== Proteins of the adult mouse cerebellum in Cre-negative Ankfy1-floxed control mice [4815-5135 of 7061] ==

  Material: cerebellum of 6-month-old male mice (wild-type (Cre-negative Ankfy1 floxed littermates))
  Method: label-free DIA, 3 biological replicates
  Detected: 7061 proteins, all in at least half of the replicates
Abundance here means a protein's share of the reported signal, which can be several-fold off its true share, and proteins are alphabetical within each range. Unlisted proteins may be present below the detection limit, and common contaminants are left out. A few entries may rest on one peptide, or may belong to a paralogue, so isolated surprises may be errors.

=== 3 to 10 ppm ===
symbol,description
Abhd17c,Alpha/beta hydrolase domain-containing protein 17C
Ache,Acetylcholinesterase
Acp2,Lysosomal acid phosphatase
Acvr1,Activin receptor type-1
Adcy2,Adenylate cyclase type 2
Adgra1,Adhesion G protein-coupled receptor A1
Afap1l2,Actin filament-associated protein 1-like 2
Aif1l,Allograft inflammatory factor 1-like
Aifm2,Ferroptosis suppressor protein 1
Aldh1b1,"Aldehyde dehydrogenase X, mitochondrial"
Alg9,"Alpha-1,2-mannosyltransferase ALG9"
Amot,Angiomotin
Angel2,Protein angel homolog 2
Ankrd13d,Ankyrin repeat domain-containing protein 13D
Antxr1,Anthrax toxin receptor 1
Apc,Adenomatous polyposis coli protein
Arhgef18,Rho guanine nucleotide exchange factor 18
Arl10,ADP-ribosylation factor-like protein 10
Armh3,Armadillo-like helical domain-containing protein 3
Asphd1,Aspartate beta-hydroxylase domain-containing protein 1
Atp8a2,Phospholipid-transporting ATPase IB
Bend6,BEN domain-containing protein 6
Bicd2,Protein bicaudal D homolog 2
Bloc1s3,Biogenesis of lysosome-related organelles complex 1 subunit 3
Bmpr1b,Bone morphogenetic protein receptor type-1B
Bola3,BolA-like protein 3
Brd8,Bromodomain-containing protein 8
C1qtnf4,Complement C1q tumor necrosis factor-related protein 4
Cav2,Caveolin-2
Cc2d1b,Coiled-coil and C2 domain-containing protein 1B
Ccm2,Cerebral cavernous malformations protein 2 homolog
Cdc40,Pre-mRNA-processing factor 17
Cdk16,Cyclin-dependent kinase 16
Cdkl5,Cyclin-dependent kinase-like 5
Chtop,Chromatin target of PRMT1 protein
Clec16a,Protein CLEC16A
Cnn1,Calponin-1
Cnnm3,Metal transporter CNNM3
Cnot6l,CCR4-NOT transcription complex subunit 6-like
Cnpy4,Protein canopy homolog 4
Cobll1,Cordon-bleu protein-like 1
Cog3,Conserved oligomeric Golgi complex subunit 3
Cog6,Conserved oligomeric Golgi complex subunit 6
Cox16,"Cytochrome c oxidase assembly protein COX16 homolog, mitochondrial"
Cpne8,Copine-8
Cradd,Death domain-containing protein CRADD
Ctr9,RNA polymerase-associated protein CTR9 homolog
Ctss,Cathepsin S
Cul9,Cullin-9
Cux1,Homeobox protein cut-like 1
Cwc27,Spliceosome-associated protein CWC27 homolog
Cyp2j6,Cytochrome P450 2J6
Dazap1,DAZ-associated protein 1
Dbr1,Lariat debranching enzyme
Dchs1,Protocadherin-16
Dcn,Decorin
Dcxr,L-xylulose reductase
Ddo,D-aspartate oxidase
Ddx18,ATP-dependent RNA helicase DDX18
Ddx39a,ATP-dependent RNA helicase DDX39A
Ddx50,ATP-dependent RNA helicase DDX50
Deptor,DEP domain-containing mTOR-interacting protein
Dffa,DNA fragmentation factor subunit alpha
Dhx29,ATP-dependent RNA helicase DHX29
Dipk2a,Divergent protein kinase domain 2A
Dnaaf9,Dynein axonemal assembly factor 9
Dnajc16,DnaJ homolog subfamily C member 16
Dnajc2,DnaJ homolog subfamily C member 2
Dnmt3a,DNA (cytosine-5)-methyltransferase 3A
Dock5,Dedicator of cytokinesis protein 5
Dvl3,Segment polarity protein dishevelled homolog DVL-3
Dynll1,"Dynein light chain 1, cytoplasmic"
Ece1,Endothelin-converting enzyme 1
Eepd1,Endonuclease/exonuclease/phosphatase family domain-containing protein 1
Egln1,Egl nine homolog 1
Eif2b2,Translation initiation factor eIF2B subunit beta
Eif4ebp2,Eukaryotic translation initiation factor 4E-binding protein 2
Elac1,Zinc phosphodiesterase ELAC protein 1
Emsy,BRCA2-interacting transcriptional repressor EMSY
Ep400,E1A-binding protein p400
Erbin,Erbin
Ercc4,DNA repair endonuclease XPF
Faim,Fas apoptotic inhibitory molecule 1
Fam117b,Protein FAM117B
Fam135b,Protein FAM135B
Fam98a,Protein FAM98A
Fbxo7,F-box only protein 7
Fbxw11,F-box/WD repeat-containing protein 11
Fhip1b,FHF complex subunit HOOK-interacting protein 1B
Flywch2,FLYWCH family member 2
Fmnl3,Formin-like protein 3
Fndc10,Fibronectin type III domain-containing protein 10
Fyco1,FYVE and coiled-coil domain-containing protein 1
Gadd45gip1,Large ribosomal subunit protein mL64
Galnt13,Polypeptide N-acetylgalactosaminyltransferase 13
Galnt17,Polypeptide N-acetylgalactosaminyltransferase 17
Gatc,"Glutamyl-tRNA(Gln) amidotransferase subunit C, mitochondrial"
Gbp3,Guanylate-binding protein 3
Gne,Bifunctional UDP-N-acetylglucosamine 2-epimerase/N-acetylmannosamine kinase
Golph3l,Golgi phosphoprotein 3-like
Gramd4,GRAM domain-containing protein 4
Gstt2,Glutathione S-transferase theta-2
Gtf2a2,Transcription initiation factor IIA subunit 2
Gtf2f1,General transcription factor IIF subunit 1
Gtf2f2,General transcription factor IIF subunit 2
Gtf3c2,General transcription factor 3C polypeptide 2
Hacl1,2-hydroxyacyl-CoA lyase 1
Hap1,Huntingtin-associated protein 1
Hs2st1,Heparan sulfate 2-O-sulfotransferase 1
Htra1,Serine protease HTRA1
Igf1r,Insulin-like growth factor 1 receptor
Igf2r,Cation-independent mannose-6-phosphate receptor
Ikbkg,NF-kappa-B essential modulator
Impdh1,Inosine-5'-monophosphate dehydrogenase 1
IntS13,Integrator complex subunit 13
Ints3,Integrator complex subunit 3
Ints7,Integrator complex subunit 7
Jakmip1,Janus kinase and microtubule-interacting protein 1
Jph4,Junctophilin-4
Kcnab3,Voltage-gated potassium channel subunit beta-3
Kdelr1,ER lumen protein-retaining receptor 1
Kdm2a,Lysine-specific demethylase 2A
Khdrbs3,"KH domain-containing, RNA-binding, signal transduction-associated protein 3"
Khnyn,Protein KHNYN
Kirrel3,Kin of IRRE-like protein 3
Klhl20,Kelch-like protein 20
Larp4,La-related protein 4
Lgmn,Legumain
Lig3,DNA ligase 3
Lmcd1,LIM and cysteine-rich domains protein 1
Lmtk2,Serine/threonine-protein kinase LMTK2
Lrch1,Leucine-rich repeat and calponin homology domain-containing protein 1
Lyrm9,LYR motif-containing protein 9
Magi1,"Membrane-associated guanylate kinase, WW and PDZ domain-containing protein 1"
Man1a2,"Mannosyl-oligosaccharide 1,2-alpha-mannosidase IB"
Man2a2,Alpha-mannosidase 2x
Map4k3,Mitogen-activated protein kinase kinase kinase kinase 3
Map4k5,Mitogen-activated protein kinase kinase kinase kinase 5
Mb,Myoglobin
Mcf2l,Guanine nucleotide exchange factor DBS
Med30,Mediator of RNA polymerase II transcription subunit 30
Mettl3,N(6)-adenosine-methyltransferase catalytic subunit METTL3
Mfsd5,Molybdate-anion transporter
Mib1,E3 ubiquitin-protein ligase MIB1
Miga1,Mitoguardin 1
Mipep,Mitochondrial intermediate peptidase
Mmaa,"Methylmalonic aciduria type A homolog, mitochondrial"
Mrpl16,Large ribosomal subunit protein uL16m
Mrpl17,Large ribosomal subunit protein bL17m
Mrpl30,Large ribosomal subunit protein uL30m
Mrpl40,Large ribosomal subunit protein mL40
Mrpl9,Large ribosomal subunit protein bL9m
Mrps14,Small ribosomal subunit protein uS14m
Mrps18a,Large ribosomal subunit protein mL66
Mrto4,mRNA turnover protein 4 homolog
Mtmr3,"Phosphatidylinositol-3,5-bisphosphate 3-phosphatase MTMR3"
Mxra8,Matrix remodeling-associated protein 8
Mycbp,c-Myc-binding protein
Mycbp2,E3 ubiquitin-protein ligase MYCBP2
Myo9a,Unconventional myosin-IXa
Myorg,Myogenesis-regulating glycosidase
Mzt1,Mitotic-spindle organizing protein 1
Naa30,N-alpha-acetyltransferase 30
Napepld,N-acyl-phosphatidylethanolamine-hydrolyzing phospholipase D
Nat10,RNA cytidine acetyltransferase
Ncbp3,Nuclear cap-binding protein subunit 3
Nemf,Ribosome quality control complex subunit NEMF
Neto2,Neuropilin and tolloid-like protein 2
Nhlrc3,NHL repeat-containing protein 3
Nlk,Serine/threonine-protein kinase NLK
Nol7,U3 small nucleolar RNA-associated protein NOL7
Ntng2,Netrin-G2
Ntrk2,BDNF/NT-3 growth factors receptor
Nubpl,Iron-sulfur cluster transfer protein NUBPL
Nudt14,Uridine diphosphate glucose pyrophosphatase NUDT14
Nudt19,Acyl-coenzyme A diphosphatase NUDT19
Nup188,Nucleoporin NUP188
Nvl,Nuclear valosin-containing protein-like
Nwd1,NACHT domain- and WD repeat-containing protein 1
Orai1,Calcium release-activated calcium channel protein 1
Os9,Protein OS-9
Ostc,Oligosaccharyltransferase complex subunit OSTC
Oxnad1,Oxidoreductase NAD-binding domain-containing protein 1
Panx2,Pannexin-2
Pdzd8,PDZ domain-containing protein 8
Pelo,Protein pelota homolog
Pelp1,"Proline-, glutamic acid- and leucine-rich protein 1"
Phactr1,Phosphatase and actin regulator 1
Phlpp1,PH domain leucine-rich repeat-containing protein phosphatase 1
Pih1d1,PIH1 domain-containing protein 1
Pik3ip1,Phosphoinositide-3-kinase-interacting protein 1
Pik3r1,Phosphatidylinositol 3-kinase regulatory subunit alpha
Pkn1,Serine/threonine-protein kinase N1
Pkn2,Serine/threonine-protein kinase N2
Plcd4,"1-phosphatidylinositol 4,5-bisphosphate phosphodiesterase delta-4"
Pld1,Phospholipase D1
Plekha1,Pleckstrin homology domain-containing family A member 1
Plekhm2,Pleckstrin homology domain-containing family M member 2
Plpp4,Phospholipid phosphatase 4
Pnck,Calcium/calmodulin-dependent protein kinase type 1B
Polb,DNA polymerase beta
Pold2,DNA polymerase delta subunit 2
Polr1c,DNA-directed RNA polymerases I and III subunit RPAC1
Ppil3,Peptidyl-prolyl cis-trans isomerase-like 3
Ppip5k1,Inositol hexakisphosphate and diphosphoinositol-pentakisphosphate kinase 1
Prag1,Inactive tyrosine-protein kinase PRAG1
Prelid3a,PRELI domain containing protein 3A
Prpf18,Pre-mRNA-splicing factor 18
Prrc2b,Protein PRRC2B
Ptdss1,Phosphatidylserine synthase 1
Ptn,Pleiotrophin
Ptpn4,Tyrosine-protein phosphatase non-receptor type 4
Pusl1,tRNA pseudouridine synthase-like 1
Pxn,Paxillin
Q9CWU4,UPF0690 protein C1orf52 homolog
Q9D7E4,UPF0449 protein C19orf25 homolog
Qprt,Nicotinate-nucleotide pyrophosphorylase [carboxylating]
Ranbp6,Ran-binding protein 6
Raver1,Ribonucleoprotein PTB-binding 1
Rb1cc1,RB1-inducible coiled-coil protein 1
Rbbp6,E3 ubiquitin-protein ligase RBBP6
Rbm27,RNA-binding protein 27
Rgs3,Regulator of G-protein signaling 3
Ripor1,Rho family-interacting cell polarization regulator 1
Rnf220,E3 ubiquitin-protein ligase Rnf220
Rnf7,RING-box protein 2
Rpap3,RNA polymerase II-associated protein 3
Rpp38,Ribonuclease P protein subunit p38
Rps6kb1,Ribosomal protein S6 kinase beta-1
Rspry1,RING finger and SPRY domain-containing protein 1
Rtf2,Replication termination factor 2
Sbk1,Serine/threonine-protein kinase SBK1
Scaf1,"Splicing factor, arginine/serine-rich 19"
Scg5,Neuroendocrine protein 7B2
Sco2,"Protein SCO2 homolog, mitochondrial"
Scoc,Short coiled-coil protein
Senp3,Sentrin-specific protease 3
Sepsecs,O-phosphoseryl-tRNA(Sec) selenium transferase
Sfxn4,Sideroflexin-4
Sgpl1,Sphingosine-1-phosphate lyase 1
Slc12a6,Solute carrier family 12 member 6
Slc25a15,Mitochondrial ornithine transporter 1
Slc25a44,Solute carrier family 25 member 44
Slc2a13,Proton myo-inositol cotransporter
Slc30a6,Zinc transporter 6
Slc35b2,Adenosine 3'-phospho 5'-phosphosulfate transporter 1
Slc35e3,Solute carrier family 35 member E3
Smg8,Nonsense-mediated mRNA decay factor SMG8
Smug1,Single-strand selective monofunctional uracil DNA glycosylase
Snx24,Sorting nexin-24
Srpra,Signal recognition particle receptor subunit alpha
St3gal5,"Lactosylceramide alpha-2,3-sialyltransferase"
Steap2,Metalloreductase STEAP2
Stk17b,Serine/threonine-protein kinase 17B
Stk25,Serine/threonine-protein kinase 25
Sumf2,Inactive C-alpha-formylglycine-generating enzyme 2
Sun1,SUN domain-containing protein 1
Syne2,Nesprin-2
Syt9,Synaptotagmin-9
Tbpl1,TATA box-binding protein-like 1
Tenm1,Teneurin-1
Tex2,Testis-expressed protein 2
Thap11,THAP domain-containing protein 11
Thg1l,Probable tRNA(His) guanylyltransferase
Tmcc1,Transmembrane and coiled-coil domains protein 1
Tmem192,Transmembrane protein 192
Tmem214,Transmembrane protein 214
Tmem62,Transmembrane protein 62
Tmod3,Tropomodulin-3
Tmtc3,Protein O-mannosyl-transferase TMTC3
Tnfaip1,BTB/POZ domain-containing adapter for CUL3-mediated RhoA degradation protein 2
Tnks,Poly [ADP-ribose] polymerase tankyrase-1
Tnrc6b,Trinucleotide repeat-containing gene 6B protein
Trabd,TraB domain-containing protein
Trappc14,Trafficking protein particle complex subunit 14
Trim33,E3 ubiquitin-protein ligase TRIM33
Trmt10c,tRNA methyltransferase 10 homolog C
Trmt6,tRNA (adenine(58)-N(1))-methyltransferase non-catalytic subunit TRM6
Tspan11,Tetraspanin-11
Ttbk2,Tau-tubulin kinase 2
Ttc4,Tetratricopeptide repeat protein 4
Tut1,Speckle targeted PIP5K1A-regulated poly(A) polymerase
Txlna,Alpha-taxilin
Txndc15,Thioredoxin domain-containing protein 15
Ube2g1,Ubiquitin-conjugating enzyme E2 G1
Ubxn2b,UBX domain-containing protein 2B
Ubxn4,UBX domain-containing protein 4
Ufsp2,Ufm1-specific protease 2
Unc119b,Protein unc-119 homolog B
Uqcc4,Ubiquinol-cytochrome c reductase complex assembly factor 4
Vars2,"Valine--tRNA ligase, mitochondrial"
Vcam1,Vascular cell adhesion protein 1
Vps37a,Vacuolar protein sorting-associated protein 37A
Vps37b,Vacuolar protein sorting-associated protein 37B
Washc1,WASH complex subunit 1
Wdfy1,WD repeat and FYVE domain-containing protein 1
Wdr18,WD repeat-containing protein 18
Wdr20,WD repeat-containing protein 20
Whr1,Winged helix repair factor 1
Wipf1,WAS/WASL-interacting protein family member 1
Wtap,Pre-mRNA-splicing regulator WTAP
Xkr6,XK-related protein 6
Xpnpep3,Xaa-Pro aminopeptidase 3
Xpo4,Exportin-4
Xxylt1,Xyloside xylosyltransferase 1
Yeats4,YEATS domain-containing protein 4
Yipf1,Protein YIPF1
Yipf4,Protein YIPF4
Ythdc1,YTH domain-containing protein 1
Ythdc2,3'-5' RNA helicase YTHDC2
Ythdf2,YTH domain-containing family protein 2
Zfyve27,Protrudin
Zmiz2,Zinc finger MIZ domain-containing protein 2
Znf330,Zinc finger protein 330
Znf385b,Zinc finger protein 385B
Znf598,E3 ubiquitin-protein ligase ZNF598
Znf787,Zinc finger protein 787
Znf830,Zinc finger protein 830
Zrsr2-ps1,U2 small nuclear ribonucleoprotein auxiliary factor 35 kDa subunit-related protein 2-like
Zscan26,Zinc finger and SCAN domain-containing protein 26
Zzef1,Zinc finger ZZ-type and EF-hand domain-containing protein 1